# Homo sapiens HOMER2 (Homer protein homolog 2) [Q9NSB8]

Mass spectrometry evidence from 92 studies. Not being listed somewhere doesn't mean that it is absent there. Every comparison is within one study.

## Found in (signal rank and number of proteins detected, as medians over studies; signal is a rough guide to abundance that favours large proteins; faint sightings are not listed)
• iPSC-derived retinal pigment epithelium | #1900 of 7600 (1 study)
• tear fluid | #1300 of 3200 (2 studies)
• hippocampus | #1800 of 4700 (2 studies, 1700 to 1900)
• retinal pigment epithelium | #2300 of 7100 (1 study)
• cerebellum | #1700 of 3900 (1 study)
• CA1 region of hippocampus | #2000 of 5300 (1 study)
• mammary xenograft tumor (Homo sapiens with Mus musculus) | #2500 of 8100 (1 study)
• prefrontal cortex | #2600 of 8500 (1 study)
• pancreas | #2200 of 5400 (2 studies, 1300 to 3100)
• platelets | #1700 of 3100 (1 study)
• skeletal muscle | #1900 of 3700 (6 studies, 1400 to 2500)
• AMO-1 cells | #1600 of 2600 (1 study)
• temporal lobe | #2000 of 3800 (1 study)
• soleus muscle | #1900 of 3600 (1 study)
• mature monocyte-derived dendritic cells (Homo sapiens with human herpesvirus 1) | #2100 of 3800 (1 study)
• mature monocyte-derived dendritic cells (Homo sapiens with human herpesvirus 2) | #2300 of 3800 (1 study)
• monocyte-derived mature dendritic cells (Homo sapiens with Human alphaherpesvirus 1) | #2300 of 3900 (1 study)
• U-87 MG cells | #3200 of 7400 (1 study)
• cerebral cortex | #3000 of 6200 (2 studies, 2600 to 3300)
• white matter | #3300 of 6900 (1 study)
• brain | #2600 of 4300 (2 studies, 2500 to 2700)
• stratum corneum | #2400 of 3500 (1 study)
• mature monocyte-derived dendritic cells | #2500 of 3800 (1 study)
• D283 Med cells | #4100 of 9600 (1 study)
• entorhinal cortex | #2900 of 4800 (1 study)
• embryoid bodies | #4000 of 9000 (1 study)
• monocyte-derived mature dendritic cells | #2700 of 3900 (1 study)
• organotypic epidermis | #3500 of 6700 (1 study)
• perirhinal cortex | #3100 of 4900 (1 study)
• U2OS cells | #3900 of 7700 (4 studies, 3300 to 4600)
• VCaP cells | #3800 of 7100 (1 study)
• KBM-7 cells | #3900 of 7500 (1 study)
• skin organoid epidermis | #3800 of 7100 (1 study)
• HAP1 cells | #3900 of 7200 (4 studies, 2600 to 5800)
• kidney tubular epithelial cells | #4400 of 9200 (1 study)
• Calu-3 cells (Homo sapiens with Severe acute respiratory syndrome coronavirus 2) | #4000 of 7400 (1 study)
• MCF7 cells | #4100 of 7800 (3 studies, 2000 to 5300)
• HEK293T cells | #4100 of 7400 (8 studies, middle half 3800 to 5000)
• cortical organoids | #3900 of 6100 (1 study)
• exocrine pancreas | #4300 of 6700 (1 study)
• LNCaP cells | #4600 of 7800 (2 studies)
• SEM cells | #4700 of 8100 (1 study)
• induced neurons | #5100 of 8700 (2 studies, 4200 to 5900)
• Flp-In T-REx 293 cells | #5000 of 8300 (1 study)
• NB1 cells | #4500 of 6700 (1 study)
• Jurkat cells | #5000 of 8100 (2 studies, 4300 to 5700)
• renal proximal tubular epithelial cells | #4400 of 6400 (1 study)
• renal proximal tubular epithelial cells (Homo sapiens with BK polyomavirus) | #4500 of 6400 (1 study)
• COR-L24 cells | #5200 of 8500 (1 study)
• induced pluripotent stem cells | #5100 of 7800 (1 study)
• prostate cancer organoids | #4900 of 7100 (1 study)
• HEK293 cells | #5500 of 8600 (6 studies, 2100 to 6200)
• GAMG cells | #5100 of 7400 (1 study)
• hippocampal graft (Homo sapiens with Mus musculus) | #5200 of 7600 (1 study)
• embryonic stem cells | #6000 of 9000 (1 study)
• MDA-MB-468 cells | #7000 of 11000 (1 study)
• 1321N1 cells | #7500 of 11000 (1 study)

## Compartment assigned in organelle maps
• cytosol, including cytoskeleton | HCC827 cells, NCI-H322 cells

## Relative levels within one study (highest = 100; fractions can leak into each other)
• prostate cancer cell lines 100, endometrium cancer cell lines 81, esophagus cancer cell lines 64, ovary cancer cell lines 50, down to urinary tract cancer cells 21
• HCC1187 cells 100, MCF7 cells 70, HCC70 cells 53, SK-BR-3 cells 44, down to BT-549 cells 25
• MCF7 cells 100, HCC1143 cells 50, HCC1419 cells 44, HCC38 cells 43, down to BT-20 cells 21
• HCC1599 cells 100, MDA-MB-468 cells 64, SUM185PE cells 45, HCC1937 cells 44, down to MDA-MB-453 cells 17
• embryoid bodies 100, embryonic stem cells 38, foreskin fibroblasts 28
• Kasumi-2 cells 100, COG-LL-402h cells 91, SEM cells 89, MHH-CALL-3 cells 88, down to COG-LL-394h cells 1

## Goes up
• 10-week cortical organoids differentiated from human induced pluripotent stem cells vs human induced pluripotent stem cells (UCLiOO017-A-1 line); cortical organoids (IDMA medium) vs undifferentiated iPSCs: 2.2x (n=3)
• embryoid bodies differentiated from human H9 embryonic stem cells vs human H9 embryonic stem cells; embryoid body differentiation vs undifferentiated stem cells: 2.6x (n=3)
• human hiPSC-derived Ngn2-induced neurons vs human hiPSCs; Ngn2-induced neurons (18 days) vs hiPSCs: 7.4x (n=2)
• H9 human embryonic stem cells differentiating into induced neurons by NGN2 induction; day 1 vs day 0 of neuronal differentiation: 2x (n=2)
• H9 human embryonic stem cells differentiating into induced neurons by NGN2 induction; day 2 vs day 0 of neuronal differentiation: 1.6x (n=2)
• human iPSC-derived cells carrying doxycycline-inducible NGN2, cultured feeder-free; day 7 of neuronal induction vs undifferentiated iPSCs: 1.7x (n=3)
• human iPSC-derived cells carrying doxycycline-inducible NGN2, cultured feeder-free; day 14 of neuronal induction vs undifferentiated iPSCs: 1.9x (n=3)
• human iPSC-derived cardiomyocytes; day 60 vs day 5 of maturation, cTnC D65A mutant: quantified only in D65A day 60 flat (n=3)
• human LNCaP prostate cancer cells vs human RWPE-1 benign prostate epithelial cells; LNCaP prostate cancer cells vs benign RWPE-1 cells, both in MEM: quantified only in LNCaP (n=3)
• human LNCaP cells grown in charcoal-stripped serum medium; 10 nM R1881 vs ethanol vehicle: 2.5x (n=3)
• human VCaP prostate cancer cells after 2 days in hormone-deprived medium; 1 nM R1881 for 14 h vs DMSO: 1.8x (n=3)
• human VCaP prostate cancer cells after 2 days in hormone-deprived medium; 1 nM R1881 for 28 h vs DMSO: 2.1x (n=3)

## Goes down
• human Calu-3 lung adenocarcinoma cells; ancestral SARS-CoV-2 (7 days) vs UV-inactivated ancestral virus: 1.4x (n=3)
• human Calu-3 lung adenocarcinoma cells; ancestral SARS-CoV-2 (7 days) vs not infected: 1.3x (n=3)
• human Calu-3 lung adenocarcinoma cells; alpha variant SARS-CoV-2 (7 days) vs not infected: 1.3x (n=3)
• human HEK cells with inducible His-tagged SPG7; doxycycline-induced SPG7 E409Q vs uninduced (DMSO): 1.9x (n=5)
• human HEK293T cells; chronic heat stress 39 °C for 1 day vs 37 °C, wild type: 3.1x (n=3)
• human HEK293T cells; chronic heat stress 39 °C for 4 days vs 37 °C, Hsp90α knockout: 1.9x (n=3)
• human HEK293T cells; MLN4924 vs DMSO in complete medium: 1.5x (n=4)
• human HEK293T cells; MLN4924 vs DMSO in cysteine-free medium: 1.8x (n=4)
• human HMC3 microglial cells; Torin2 (24 h) vs DMSO: 2.2x (n=3)
• H9 human embryonic stem cells differentiating into induced neurons by NGN2 induction; day 4 vs day 0 of neuronal differentiation: 1.7x (n=2)
• H9 human embryonic stem cells differentiating into induced neurons by NGN2 induction; day 6 vs day 0 of neuronal differentiation: 2.3x (n=2)
• H9 human embryonic stem cells differentiating into induced neurons by NGN2 induction; day 8 vs day 0 of neuronal differentiation: 1.7x (n=2)
• H9 human embryonic stem cells differentiating into induced neurons by NGN2 induction; day 10 vs day 0 of neuronal differentiation: 1.7x (n=2)
• H9 human embryonic stem cells differentiating into induced neurons by NGN2 induction; day 12 vs day 0 of neuronal differentiation: 1.7x (n=2)
• human LNCaP cells; compound T (48 h) vs DMSO: 1.7x (n=3)
• human MCF7 breast cancer cells; tamoxifen-resistant (TAMR) vs parental, both serum-starved and unstimulated: 2.6x (n=3)
• human MCF7 breast cancer cells; long-term estrogen-deprived (LTED) cells in their own estrogen-free medium vs parental cells in normal medium: 1.9x (n=3)
• human MCF7 breast cancer cells; tamoxifen-resistant (TAMR) cells with 4-hydroxytamoxifen vs parental cells in normal medium: 3.4x (n=3)
• human MCF7 breast cancer cells; long-term estrogen deprivation vs parental regular medium: 1.9x (n=3)
• in vitro polarized macrophages derived from blood monocytes of healthy donors; M1 polarization (LPS + IFN-gamma) vs M2 polarization (IL-4 + IL-13): quantified only in M2 macrophages (n=3)
• monocyte-derived myeloid cells from healthy human blood donors; CAF-induced MDSC vs immature dendritic cells: quantified only in Immature DC (n=3)
• human NB1 neuroblastoma cells; ALKAL2 with lorlatinib vs ALKAL2 alone, 24 h: 1.5x (n=2)
• human ReNcell neural stem cells differentiated into neurons; day 3 vs day 0 of neuronal induction, 2D culture: 1.9x (n=2)
• human ReNcell neural stem cells differentiated into neurons; day 8 vs day 0 of neuronal induction, 2D culture: 2.8x (n=2)
• human ReNcell neural stem cells differentiated into neurons; day 18 vs day 0 of neuronal induction, 2D culture: 2.7x (n=2)
• human ReNcell neural stem cells differentiated into neurons; day 3 vs day 0 of neuronal induction, 3D culture: 2x (n=2); this study has 2 more such comparisons
• human induced pluripotent stem cell-derived retinal pigment epithelium monolayers; 48 h after enzymatic dissociation vs undissociated monolayer: 1.4x (n=3)
• human SW1222 colorectal cancer cells; hypoxia vs normoxia, both at pH 7.4: 2.1x (n=3)
• human U251 glioblastoma cells under continuous temozolomide treatment; temozolomide for 6 days vs untreated: quantified only in Day 0 (n=5)
• human UM-Chor1 chordoma cells expressing Cas9; TBXT-inhibiting DARPin D4 vs control DARPin E3_5, both with IGFBP3 knockout: 1.9x (n=3)

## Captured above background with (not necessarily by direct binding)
• endogenous immunopurifications from human HEK293A cells; YAP1 antibody IP in parental cells vs YAP1 antibody IP in YAP1 knockout cells: quantified only in YAP1 IP (n=3)
• lysosome immunoprecipitations from human 293T cells expressing tagged TMEM192; TMEM192-3xHA vs TMEM192-2xFLAG IP, in TECPR2 mutant cells: quantified only in MUT HA LysoIP (n=4)